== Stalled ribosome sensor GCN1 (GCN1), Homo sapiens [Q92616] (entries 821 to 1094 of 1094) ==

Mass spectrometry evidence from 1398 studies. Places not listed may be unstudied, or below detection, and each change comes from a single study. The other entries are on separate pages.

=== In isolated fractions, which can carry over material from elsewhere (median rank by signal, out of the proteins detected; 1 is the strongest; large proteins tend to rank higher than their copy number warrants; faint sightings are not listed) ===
- fibroblasts, nucleus (Homo sapiens with Murine respirovirus) [rank 100 of 6600 (1 study)]
- MOLM-13 cells, mitochondria [rank 60 of 2100 (1 study)]
- Caco-2 cells, membranes [rank 75 of 2600 (1 study)]
- iPSC-derived cortical neurons, insoluble fraction [rank 88 of 3200 (1 study)]
- K562 cells, lysosomal insoluble fraction [rank 97 of 3600 (1 study)]
- HCT116 cells, nucleus [rank 110 of 3500 (3 studies, 48 to 340)]
- U2OS cells, mitochondria [rank 90 of 2100 (1 study)]
- HEK293 cells, polysome fractions 9-10 [rank 110 of 2900 (1 study)]
- L363 cells, cell surface [rank 110 of 3000 (1 study)]
- NCI-H358 cells in decellularized lung scaffold, extracellular matrix extract (Homo sapiens with Rattus norvegicus) [rank 120 of 3000 (1 study)]
- RPMI 8226 cells, cell surface [rank 140 of 2900 (2 studies, 110 to 180)]
- Ewing sarcoma xenograft tumors, plasma membrane (Homo sapiens with Mus musculus) [rank 120 of 1800 (1 study)]
- ARH-77 cells, cell surface [rank 130 of 2500 (1 study)]
- trophectoderm stem cells, nanovesicles [rank 130 of 2100 (1 study)]
- SH-SY5Y cells, mitochondria [rank 160 of 3000 (1 study)]
- PC-3 cells, extracellular vesicles [rank 180 of 3600 (1 study)]
- MIHA cells, extracellular vesicles [rank 130 of 1800 (1 study)]
- HEK293T cells, microsomes [rank 260 of 6400 (1 study)]
- pancreatic cancer cell lines, nucleus [rank 190 of 2800 (1 study)]
- C-33 A cells, cytoplasm [rank 170 of 2300 (1 study)]
- NCI-H358 tumoroids, extracellular matrix extract [rank 190 of 2500 (1 study)]
- HEK293 cells, cytosol [rank 180 of 2200 (2 studies, 120 to 230)]
- fibroblasts, cytosol [rank 290 of 6100 (1 study)]
- HCT116 cells, cytoplasm [rank 210 of 3000 (2 studies, 55 to 360)]
- HEK293F cells, sucrose cushion pellet [rank 170 of 2000 (1 study)]
- HCT116 cells, membranes [rank 220 of 3100 (2 studies, 120 to 310)]
- fibroblasts, cytosol (Homo sapiens with Murine respirovirus) [rank 330 of 5900 (1 study)]
- H1299 cells, nuclear inclusions [rank 250 of 3300 (1 study)]
- HEK293 cells, polysome fractions 11-20 [rank 210 of 2300 (1 study)]
- HEK293T cells, REEP5-positive ER membrane vesicles [rank 270 of 3700 (1 study)]
- PANC-1 cells, extracellular vesicles [rank 240 of 2500 (1 study)]
- U2OS cells, SDS-insoluble fraction [rank 160 of 1000 (1 study)]
- MCF-7 cells, extracellular vesicles [rank 230 of 2000 (2 studies, 120 to 340)]
- pancreatic cancer cell lines, cell surface [rank 310 of 3600 (1 study)]
- KE-37 cells, centrosomes [rank 290 of 3000 (1 study)]
- keratinocytes, integrin adhesion complexes [rank 200 of 1500 (1 study)]
- AGS cells, extracellular vesicles [rank 200 of 1400 (1 study)]
- AMO-1 cells, cell surface [rank 280 of 2600 (3 studies, 110 to 420)]
- KOPN-8 cells, cell surface [rank 260 of 2100 (1 study)]
- LNCaP cells, extracellular vesicles [rank 350 of 3800 (1 study)]
- EBV B lymphoblastoid cells, cell surface [rank 300 of 2700 (1 study)]
- BEL-1 cells, cell surface [rank 280 of 2300 (1 study)]
- U2OS cells, microtubule-enriched residue [rank 320 of 2800 (1 study)]
- HF-TERT fibroblasts, cell surface (Homo sapiens with human cytomegalovirus) [rank 250 of 1700 (1 study)]
- Expi293F cells, extracellular vesicles [rank 320 of 2900 (1 study)]
- IMR-90 cells, insoluble fraction [rank 520 of 7300 (1 study)]
- RPE1 cells, chromatin [rank 420 of 4600 (1 study)]
- HBEC34-KT cells, culture medium [rank 460 of 5000 (1 study)]
- pancreatic stellate cells, culture medium [rank 300 of 2100 (1 study)]
- fetal cortex cerebroids, insoluble extracellular matrix fraction [rank 340 of 2500 (1 study)]
- virions (Human betaherpesvirus 5 with Homo sapiens) [rank 330 of 2300 (2 studies, 260 to 400)]
- liver, microsomes [rank 430 of 3800 (1 study)]
- HFFF-TERT fibroblasts, cell surface [rank 300 of 1900 (2 studies, 150 to 460)]
- MT-2 cells, culture medium (Homo sapiens with human T-lymphotropic virus 1) [rank 200 of 830 (1 study)]
- KM12L4a cells, culture medium [rank 380 of 2700 (1 study)]
- COLO 205 cells, extracellular vesicles [rank 340 of 2100 (1 study)]
- BV-173 cells, cell surface [rank 380 of 2500 (1 study)]
- foreskin fibroblasts, cytoplasm [rank 580 of 5900 (1 study)]
- pancreatic cancer cell lines, culture medium [rank 490 of 4100 (1 study)]
- RS4;11 cells, cell surface [rank 400 of 2600 (1 study)]
- DiFi cells, extracellular nanoparticles [rank 280 of 1300 (1 study)]
- MIA PaCa-2 cells, membranes [rank 370 of 2300 (1 study)]
- Caco-2 cells, extracellular vesicles [rank 320 of 1700 (1 study)]
- cancer-associated fibroblasts, culture medium [rank 520 of 4100 (1 study)]
- HCT116 cells, extracellular vesicles [rank 360 of 1800 (1 study)]
- LoVo cells, extracellular vesicles [rank 380 of 2000 (1 study)]
- MDA-MB-231 cells, culture medium [rank 460 of 2800 (2 studies, 130 to 790)]
- naive pluripotent stem cells, chromatin [rank 650 of 5600 (1 study)]
- REH cells, cell surface [rank 410 of 2300 (1 study)]
- cerebral cortex, microvessels [rank 680 of 6100 (1 study)]
- colorectal cancer cell lines, culture medium [rank 560 of 4100 (1 study)]
- MHCCLM3 cells, extracellular vesicles [rank 340 of 1500 (1 study)]
- TOM-1 cells, cell surface [rank 430 of 2300 (1 study)]
- HEK293F cells, cytoplasm [rank 680 of 5700 (1 study)]
- placenta, extracellular matrix [rank 300 of 1100 (1 study)]
- HEK293T cells, extracellular vesicles [rank 420 of 2100 (2 studies, 410 to 430)]
- breast adipose tissue, extracellular vesicles [rank 440 of 2300 (1 study)]
- HEK293 cells, mitochondria [rank 530 of 3100 (4 studies, 180 to 1500)]
- SW480 cells, extracellular vesicles [rank 420 of 2000 (1 study)]
- SEM cells, cell surface [rank 460 of 2400 (1 study)]
- T128 cells, cell surface [rank 500 of 2800 (1 study)]
- trophectoderm stem cells, extracellular vesicles [rank 450 of 2300 (1 study)]
- MEG-01 cells, secretome [rank 460 of 2300 (1 study)]
- liver, low-speed pellet [rank 580 of 3600 (1 study)]
- SUP-B15 cells, cell surface [rank 470 of 2300 (1 study)]
- lung cancer cell lines, culture medium [rank 640 of 4100 (1 study)]
- virions (Zaire ebolavirus with Homo sapiens) [rank 570 of 3300 (1 study)]
- adipocytes, mitochondria [rank 450 of 2000 (1 study)]
- P493-6 cells, membranes [rank 530 of 2700 (1 study)]
- HEK293T cells, lysosomes [rank 540 of 2700 (1 study)]
- HCT116 cells, mitochondria [rank 530 of 2700 (1 study)]
- MM.1S cells, cell surface [rank 570 of 2900 (1 study)]
- MRC-5 cells, membranes [rank 560 of 2800 (1 study)]
- PANC-1 cells, culture medium [rank 430 of 1600 (1 study)]
- Huh7 cells, nucleus [rank 720 of 4200 (1 study)]
- HUVEC, extracellular matrix deposit [rank 460 of 1700 (1 study)]
- myoblasts, membranes [rank 630 of 3000 (1 study)]
- rhabdomyosarcoma cells, membranes [rank 780 of 4500 (1 study)]
- MOLM-14 cells, extracellular vesicles [rank 620 of 2800 (1 study)]
- KBM-7 cells, chromatin [rank 670 of 3200 (1 study)]
- bronchial epithelial cells, mucus [rank 760 of 4000 (1 study)]
- RPE1 cells, DNA-protein cross-links [rank 570 of 2200 (1 study)]
- engineered vascular tissue, soluble extract [rank 1100 of 8100 (1 study)]
- nasal epithelial cells, mucus [rank 790 of 4000 (1 study)]
- lung adenocarcinoma cell lines, membranes [rank 600 of 2200 (1 study)]
- Jurkat cells, extracellular vesicles [rank 830 of 4100 (2 studies, 810 to 860)]
- iPSC-derived cardiac fibroblast matrix, decellularized extracellular matrix [rank 1000 of 5700 (1 study)]
- U2OS cells, mitochondrial membranes [rank 800 of 3600 (1 study)]
- K562 cells, lysosomes [rank 840 of 3700 (1 study)]
- BLaER1 cells, chromatin [rank 990 of 4800 (1 study)]
- 16HBE14o- cells, microvesicles [rank 880 of 3800 (1 study)]
- vascular smooth muscle cells, extracellular vesicles [rank 920 of 3900 (1 study)]
- engineered vascular tissue, ECM-enriched extract (guanidine) [rank 1300 of 7800 (1 study)]
- spinal cord, synaptoneurosomes [rank 1100 of 5500 (1 study)]
- SK-N-AS cells, plasma membrane [rank 1000 of 4400 (1 study)]
- NCCIT cells, membranes [rank 930 of 3400 (1 study)]
- NB-EBC1 cells, plasma membrane [rank 1100 of 5000 (1 study)]
- angular gyrus, sarkosyl-insoluble fraction [rank 1500 of 7500 (1 study)]
- BEAS-2B cells, cytoplasm [rank 1100 of 3800 (1 study)]
- MDA-MB-231 cells, nucleus [rank 1200 of 4600 (1 study)]
- glioblastoma cells, mitochondria-associated membranes [rank 1600 of 7500 (1 study)]
- cerebral cortex, synaptoneurosomes [rank 1400 of 5400 (1 study)]
- SH-SY5Y cells, plasma membrane [rank 1300 of 4600 (1 study)]
- neuroblastoma xenograft, plasma membrane [rank 1300 of 4400 (1 study)]
- 16HBE14o- cells, microvesicles (Homo sapiens with Mycobacteroides abscessus) [rank 1300 of 4500 (1 study)]
- NGP cells, plasma membrane [rank 1500 of 5500 (1 study)]
- SK-N-BE(2)-C cells, plasma membrane [rank 1400 of 4900 (1 study)]

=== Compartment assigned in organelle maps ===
- ribosome [Flp-In 293 cells, U2OS cells, CFBE41o- cells]
- nucleus (UniProt gives cytoplasm) [U2OS cells, MRC-5 cells, fibroblasts]

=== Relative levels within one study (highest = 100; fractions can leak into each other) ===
- induced pluripotent stem cells 100, neural progenitor cells 68, cortical neurons 23
- hepatic stellate cells 100, liver sinusoidal endothelial cells 73, hepatocytes 41, Kupffer cells 28
- ACHN cells 100, Caki-2 cells 62, Caki-1 cells 57, A-498 cells 44, down to ECRF24 cells 39
- ML-2 cells 100, SET-2 cells 82, SD-1 cells 78, HL-60 cells 77, down to SKM-1 cells 31
- MN-60 cells 100, TANOUE cells 77, CCRF-SB cells 74, ALL-PO cells 70, down to Jurkat cells 35
- PL45 cells 100, AsPC-1 cells 80, MIA PaCa-2 cells 59, Hs 766T cells 43
- fractions of trophectoderm stem cells: nanovesicles 100, whole 44, extracellular vesicles 30
- SK-N-AS cells 100, CAL-33 cells 51, HEK293T cells 35, Jurkat cells 17
- HuH-1 cells 100, PLC/PRF/5 cells 87, HLF cells 65, Hep3B cells 65, down to HLE cells 32
- MCF7 cells 100, SK-MEL-2 cells 92, K562 cells 78, A431 cells 72, down to Jurkat cells 32
- U266 cells extracellular vesicles 100, MM.1S cells extracellular vesicles 26, H929 cells extracellular vesicles 7
- Panc 10.05 cells 100, AsPC-1 cells 94, PANC-1 cells 75, HPAC cells 71, down to MIA PaCa-2 cells 55
- HuH-1 cells 100, PLC/PRF/5 cells 86, Hep3B cells 65, HLF cells 65, down to HLE cells 32
- PANC-1 cells 100, PANC-1 and stellate cell co-culture 76
- PANC-1 cells 100, PANC-1 and stellate cell co-culture 93, pancreatic stellate cells 17
- NIH:OVCAR-3 cells 100, CaOV3 cells 99, A2780 cells 98, SK-OV-3 cells 97, down to KURAMOCHI cells 42
- bone marrow reticulocytes 100, reticulocytes 7
- fractions of neural stem cells: cytosol 100, whole 78, nucleus 20
- T47D cells mitochondria 100, MDA-MB-231 cells mitochondria 9, MCF-12F cells mitochondria 5
- MCF10A cells 100, MDA-MB-231 cells 84, BT-549 cells 40
- fractions of MDA-MB-231 cells: small extracellular vesicles 100, blebbisomes 87, motile vesicles 58, large extracellular vesicles 27

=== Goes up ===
- bone marrow (immature) reticulocytes vs circulating reticulocytes [human bone marrow reticulocytes vs human circulating reticulocytes isolated from peripheral blood]: 12x (n=4)
- triple-negative breast tumor vs matched adjacent non-tumor tissue [surgically resected breast tissue from patients with triple-negative breast cancer]: 1.8x (n=9)
- SARS-CoV-2 infection (24 h) vs mock [human Calu-3 cells]: 1.8x (n=3)
- 96 h after BCR stimulation vs before stimulation [primary chronic lymphocytic leukemia B cells from peripheral blood of patients, cultured ex vivo]: 1.6x (n=6)
- colon tumour vs non-tumour mucosa [extracellular vesicles isolated from the interstitium of human colon tissue]: 1.9x (n=10)
- primary colorectal cancer tumour vs normal colon tissue [formalin-fixed paraffin-embedded tissue from colorectal cancer patients]: 1.6x (n=16)
- colorectal adenocarcinoma vs matched benign colonic mucosa [colorectal adenocarcinoma tissue of colorectal cancer patients vs colonic mucosa of colorectal cancer patients]: 2.2x (n=15)
- 3D bioreactor vs 2D plate culture, exomeres [conditioned medium of human DiFi colorectal cancer cells]: 2.6x (n=3)
- Httex1 72Q-GFP vs GFP alone [urea-soluble insoluble fraction of human HEK293 cells transfected with huntingtin exon 1 constructs]: 2.1x (n=3)
- AIFM1 knockout vs wild type [AIFM1 complex size-exclusion fractions (100-200 kDa) of lysates from human HEK293T cells]: 1.5x (n=4)
- TNFα and IL-1β stimulation (14 days) vs unstimulated [small extracellular vesicles from the supernatant of human iPSC-derived astrocytes]: 1.9x (n=5)
- imatinib-resistant ImR vs parental K562, both drug-free [human K562 chronic myeloid leukemia cells and their imatinib-resistant derivative ImR]: 1.4x (n=4)
- LNCaP prostate cancer cells vs benign RWPE-1 cells, both in MEM [human LNCaP prostate cancer cells vs human RWPE-1 benign prostate epithelial cells]: 1.5x (n=3)
- lung adenocarcinoma vs matched adjacent normal lung [surgically resected lung tissue from lung adenocarcinoma patients]: 8.9x (n=22)
- M2 macrophages vs monocytes [monocyte-derived myeloid cells from healthy human blood donors vs monocytes from healthy human blood donors]: 1.6x (n=3)
- palbociclib (7 days) vs DMSO, serum-free medium for the last 24 h [human MDA-MB-231 breast cancer cells]: 1.3x (n=3)
- CPYPP (10 µM, 24 h) vs untreated [human MDA-MB-435 cells]: 1.6x (n=2)
- PC3 prostate cancer cells vs benign RWPE-1 cells, both in MEM [human PC3 prostate cancer cells vs human RWPE-1 benign prostate epithelial cells]: 1.9x (n=3)
- 48 h after enzymatic dissociation vs undissociated monolayer [human induced pluripotent stem cell-derived retinal pigment epithelium monolayers]: 1.4x (n=3)
- palbociclib alone (enlarged) vs palbociclib plus Torin1 for 6 days [human RPE1 cells arrested in G1 with palbociclib]: 1.4x (n=3)
- ST8Sia2 siRNA silencing vs transfection reagent alone, both infected with T. cruzi [human SH-SY5Y neuroblastoma cells infected with Trypanosoma cruzi]: 1.5x (n=3)
- 2 days after wounding vs 1 day after wounding [full-thickness skin biopsies from leg wounds of healthy older adults]: 1.4x (n=14)
- U266 EVs vs MM.1s EVs [extracellular vesicles from human U266 multiple myeloma cells vs extracellular vesicles from human MM.1s multiple myeloma cells]: 3.8x (n=3)
- etoposide-resistant WERI-ETOR vs parental WERI-RB1 [human WERI-RB1 retinoblastoma cells]: 1.5x (n=5)

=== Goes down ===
- HIV-1 and SARS-CoV-2 co-infection vs mock [primary human brain astrocytes cultured from healthy cortical tissue]: 1.3x (n=3)
- BT-549 triple-negative breast cancer cells vs non-tumorigenic MCF-10A cells [human BT-549 breast cancer cells vs human MCF-10A breast epithelial cells]: 2.5x (n=9)
- day 43 vs day 0 of differentiation [human cerebral organoids derived from stem cells]: 1.4x (n=4)
- day 70 vs day 0 of differentiation [human cerebral organoids derived from stem cells]: 1.5x (n=4)
- day 120 vs day 0 of differentiation [human cerebral organoids derived from stem cells]: 1.4x (n=4)
- neurons vs neural progenitor cells [cortical neurons differentiated from human induced pluripotent stem cells vs neural progenitor cells differentiated from human induced pluripotent stem cells]: 2.9x (n=6)
- cortical organoids (IDMA medium) vs undifferentiated iPSCs [10-week cortical organoids differentiated from human induced pluripotent stem cells vs human induced pluripotent stem cells (UCLiOO017-A-1 line)]: 2.5x (n=3)
- cortical organoids (BrainPhys medium) vs undifferentiated iPSCs [10-week cortical organoids differentiated from human induced pluripotent stem cells vs human induced pluripotent stem cells (UCLiOO017-A-1 line)]: 2.5x (n=3)
- 120 days of differentiation vs undifferentiated stem cells [human neocortex-derived neuroepithelial stem cell cultures]: 1.9x (n=2)
- Barrett's esophagus vs normal esophagus [esophageal biopsies from humans]: 5.5x (n=5)
- HCMV infection (72 h) vs mock, in wild-type cells [human HFF-1 foreskin fibroblasts]: 1.5x (n=4)
- ATRA (10 µM, 72 h) vs no ATRA, wild type [human HL-60 cells]: 2.7x (n=2)
- poliovirus (4 h) vs mock [polysomes isolated from human Huh7 cells]: 6.1x (n=3)
- day 7 vs day 0 of differentiation [human imBMEP-A immortalized bone marrow erythroid progenitor cells]: 1.8x (n=8)
- Ngn2-induced neurons (18 days) vs hiPSCs [human hiPSC-derived Ngn2-induced neurons vs human hiPSCs]: 1.9x (n=2)
- day 2 vs day 0 of neuronal differentiation [H9 human embryonic stem cells differentiating into induced neurons by NGN2 induction]: 1.3x (n=2)
- day 4 vs day 0 of neuronal differentiation [H9 human embryonic stem cells differentiating into induced neurons by NGN2 induction]: 1.5x (n=2)
- day 6 vs day 0 of neuronal differentiation [H9 human embryonic stem cells differentiating into induced neurons by NGN2 induction]: 1.6x (n=2)
- day 8 vs day 0 of neuronal differentiation [H9 human embryonic stem cells differentiating into induced neurons by NGN2 induction]: 1.6x (n=2); this study has 2 more such comparisons
- 9 days of differentiation vs undifferentiated iPSCs [human iPSC-derived NGN2-induced glial-free excitatory neurons (igNeurons) differentiated from iPSCs]: 2.2x (n=3)
- day 40 neurons vs undifferentiated iPSCs [human iPSC-derived NGN2-induced glial-free excitatory neurons (igNeurons) differentiated from iPSCs]: 3x (n=3)
- day 7 of neuronal differentiation vs undifferentiated iPSCs [human KOLF2.1J iPSCs differentiated into neurons in culture]: 2.2x (n=5)
- day 10 of neuronal differentiation vs undifferentiated iPSCs [human KOLF2.1J iPSCs differentiated into neurons in culture]: 2.2x (n=5)
- day 14 of neuronal differentiation vs undifferentiated iPSCs [human KOLF2.1J iPSCs differentiated into neurons in culture]: 2.7x (n=5)
- day 21 of neuronal differentiation vs undifferentiated iPSCs [human KOLF2.1J iPSCs differentiated into neurons in culture]: 2.7x (n=5)
- day 28 of neuronal differentiation vs undifferentiated iPSCs [human KOLF2.1J iPSCs differentiated into neurons in culture]: 3.5x (n=5)
- day 5 vs day 0 of doxycycline-induced NGN3 differentiation [human NGN3-inducible iPSC-derived neurons (NGN3m line) differentiated in culture]: 1.6x (n=3)
- day 4 of differentiation vs day 0 iPSCs [human Ff-I01 iPSCs differentiated into hepatocyte-like cells in 2D culture]: 1.5x (n=2)
- day 7 of differentiation vs day 0 iPSCs [human Ff-I01 iPSCs differentiated into hepatocyte-like cells in 2D culture]: 2.6x (n=3)
- day 9 of differentiation vs day 0 iPSCs [human Ff-I01 iPSCs differentiated into hepatocyte-like cells in 2D culture]: 1.9x (n=3)
- day 11 of differentiation vs day 0 iPSCs [human Ff-I01 iPSCs differentiated into hepatocyte-like cells in 2D culture]: 1.8x (n=3); this study has 3 more such comparisons
- C646 (20 µM) vs DMSO [human Jurkat T cells]: 50x (n=3)
- heat shock (2 h recovery) vs mock shock [NP-40-soluble proteins of human K562 cells]: 1.5x (n=3)
- heat shock (3 h recovery) vs mock shock [NP-40-soluble proteins of human K562 cells]: 1.6x (n=3)
- aortic valve stenosis vs mitral valve regurgitation [left ventricular myocardial tissue of human adults]: 1.5x (n=17)
- day 15 of differentiation vs day 0, wild type [human LUHMES cells differentiated towards neurons in culture]: 1.8x (n=3)
- co-culture with neural progenitor cells vs spheroids alone [human MCF-7 breast cancer cells FACS-sorted from 3D spheroids]: 1.5x (n=4)
- cisplatin-resistant vs cisplatin-sensitive [human MDA-MB-231 triple-negative breast cancer cells]: 1.7x (n=3)
- cisplatin-resistant vs cisplatin-sensitive [human MDA-MB-231 triple-negative breast cancer cells]: 1.8x (n=3)
- formalin-fixed paraffin-embedded vs fresh frozen preservation [WHO grade I meningioma tumour tissue from patients]: 1.8x (n=8)
- 100 nM crenolanib vs DMSO control [extracellular vesicles secreted by human MOLM-14 acute myeloid leukemia cells]: 1.3x (n=3)
- 10 nM crenolanib plus 50 nM HPI-1 vs DMSO control [extracellular vesicles secreted by human MOLM-14 acute myeloid leukemia cells]: 1.3x (n=3)
- pancreatic ductal adenocarcinoma vs normal [formalin-fixed paraffin-embedded pancreas tissue from people]: 1.6x (n=9)
- 500 nM brequinar (7 days) vs DMSO [human PaTu-8902 pancreatic cancer cells]: 1.8x (n=3)
- 5 uM brequinar (7 days) vs DMSO [human PaTu-8902 pancreatic cancer cells]: 1.6x (n=3)
- differentiated vs undifferentiated, wild type [human SH-SY5Y neuroblastoma cells]: 1.6x (n=3)
- periprosthetic joint infection vs non-infectious arthroplasty failure [sonicate fluid from arthroplasty components removed at revision surgery from people]: 2x (n=24)
- FB23-2 (8 µM, 24 h) vs DMSO [patient-derived SU-DIPGXIII diffuse midline glioma cells]: 1.7x (n=3)
- oxaliplatin vs untreated, both with scramble siRNA [human SW620 colorectal cancer cells]: 2.7x (n=3)
- oxaliplatin vs untreated, both with OGT knockdown [human SW620 colorectal cancer cells]: 3.5x (n=3)

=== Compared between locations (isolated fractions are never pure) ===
- nucleus vs cytosol, resting cells [Homo sapiens CD4+ T cells]: 4.8x lower (n=3)
- membrane/organelle fraction vs cytosol, resting cells [Homo sapiens CD4+ T cells]: 3.8x lower (n=3)
- isolated cerebral vessels vs bulk cortical tissue [cortical brain tissue of healthy adult humans]: 2.7x higher (n=4)
- nucleus vs cytoplasm in mock-infected cells [Homo sapiens cultured cells]: 11x lower (n=4)
- cultured fibroblasts vs cultured keratinocytes [Homo sapiens]: 2.5x higher (n=5)
- exomeres vs extracellular vesicle pellet, 2D culture [conditioned medium of human DiFi colorectal cancer cells]: 4.2x lower (n=3)
- supermeres vs extracellular vesicle pellet, 2D culture [conditioned medium of human DiFi colorectal cancer cells]: quantified only in EV pellet 2D (n=3)
- exomeres vs extracellular vesicle pellet, 3D culture [conditioned medium of human DiFi colorectal cancer cells]: 3.1x lower (n=3)
- supermeres vs extracellular vesicle pellet, 3D culture [conditioned medium of human DiFi colorectal cancer cells]: quantified only in EV pellet 3D (n=3)
- epithelium overlying fibroblastic foci vs IPF alveoli [laser-capture microdissected formalin-fixed lung tissue from humans]: 1.6x higher (n=11)
- fibroblasts vs embryonic stem cells [Homo sapiens]: 1.7x lower (n=3)
- fibroblastic foci vs IPF alveoli [laser-capture microdissected formalin-fixed lung tissue from humans]: 1.5x higher (n=12)
- nuclear vs cytoplasmic fraction, mock-infected [Homo sapiens foreskin fibroblasts]: 8.2x lower (n=3)
- nuclear fraction vs cytoplasmic fraction [Homo sapiens HEK293F cells]: 3.6x lower (n=4)
- microsomes vs cell lysate [human HEK293T cells expressing cleavable epitope-tagged REEP5]: 1.3x lower (n=3)
- microsomes vs cell lysate [human HEK293T cells expressing cleavable epitope-tagged SEC61b]: 1.3x lower (n=3)
- hepatic stellate cells vs hepatocytes [Homo sapiens]: 2.5x higher (n=3)
- HepG2 cells vs PH5CH hepatocytes [Homo sapiens]: 1.6x higher (n=3)
- KURAMOCHI vs OVSAHO cells [Homo sapiens]: 1.8x lower (n=6)
- KURAMOCHI vs NIHOVCAR3 cells [Homo sapiens]: 2.3x lower (n=6)
- KURAMOCHI vs CAOV3 cells [Homo sapiens]: 2.3x lower (n=6)
- liver sinusoidal endothelial cells vs hepatocytes [Homo sapiens]: 1.7x higher (n=3)
- low-density vs normal-density neutrophils, both from G-CSF-treated donors [Homo sapiens]: 2x higher (n=6)
- MCF-7 vs HEK293 cells [Homo sapiens]: 1.5x lower (n=3)
- MoVes vs small EVs [extracellular vesicles from human MDA-MB-231 breast cancer cells]: 1.7x lower (n=3)
- nucleus vs whole cell input [human neural stem cells]: 3.9x lower (n=4)
- nucleus vs cytosol [human neural stem cells]: 5.1x lower (n=4)
- islets vs exocrine tissue, non-pregnant [Homo sapiens]: 1.5x lower (n=6)
- stroma vs tumor epithelium [Homo sapiens]: 4.6x lower (n=15)
- PC3 vs 22RV1 cells, both vehicle controls in full medium [Homo sapiens]: 2.6x higher (n=2)
- RKO cells vs iPSCs [Homo sapiens]: 1.5x higher (n=3)
- small extracellular vesicles vs cell lysate [human SW480 colorectal cancer cells]: 16x lower (n=3)
- large extracellular vesicles vs cell lysate [human SW480 colorectal cancer cells]: 9.8x lower (n=3)
- small extracellular vesicles vs cell lysate [human SW620 colorectal cancer cells]: 10x lower (n=3)
- large extracellular vesicles vs cell lysate [human SW620 colorectal cancer cells]: 2.7x lower (n=3)
- small membrane-bound remnants vs cell lysate [human SW620 colorectal cancer cells]: 1.8x higher (n=3)
- extruded nanovesicles vs whole cell lysate [Homo sapiens trophectoderm stem cells]: 1.9x higher (n=5)

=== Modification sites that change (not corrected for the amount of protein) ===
- K167 acetylation (Q92616): HDAC3 knockout with catalytically inactive HDAC3 vs wild type [human HAP1 cells]: 1.3x lower (n=3)
- K424 acetylation (Q92616): HDAC3 knockout with catalytically inactive HDAC3 vs wild type [human HAP1 cells]: 1.4x lower (n=3)
- K590 acetylation (Q92616): HDAC3 knockout with catalytically inactive HDAC3 vs wild type [human HAP1 cells]: 1.3x lower (n=3)
- S1412 phosphorylation (Q92616): 30 min anti-IgM stimulation vs unstimulated, both with DMSO solvent [human BL-2 Burkitt lymphoma cells]: 3.1x higher (n=2)
- S1491 phosphorylation (Q92616): 10% serum (10 min) vs untreated [human cardiac myocytes (HCM) in culture]: 2.6x higher (n=4)
- S2657 phosphorylation (Q92616): USP7 inhibitor (4 h) vs untreated [human retinal pigment epithelial cells]: 1.6x higher (n=2)
- S2661 phosphorylation (Q92616): DYRK1B-SFB overexpression (doxycycline, 36 h) vs DYRK1B control line [human RPE1 epithelial cells]: 1.8x higher (n=2)
- S349 phosphorylation (Q92616): 30 min anti-IgM stimulation vs unstimulated, both with DMSO solvent [human BL-2 Burkitt lymphoma cells]: 2.2x higher (n=2)
- S717 phosphorylation (Q92616): 10% serum (10 min) vs untreated [human ML-1 cells]: 77x lower (n=4)
- S786 phosphorylation (Q92616): HBSS starvation (1 h) vs fed DMEM [human A549 cells]: 2.4x higher (n=6)
- S786 phosphorylation (Q92616): USP7 inhibitor (2 h) vs untreated [human retinal pigment epithelial cells]: 1.4x higher (n=3)
- S786 phosphorylation (Q92616): USP7 inhibitor (4 h) vs untreated [human retinal pigment epithelial cells]: 1.4x higher (n=2)
- S786 phosphorylation (Q92616): okadaic acid vs untreated [human retinal pigment epithelial cells]: 4.1x higher (n=3)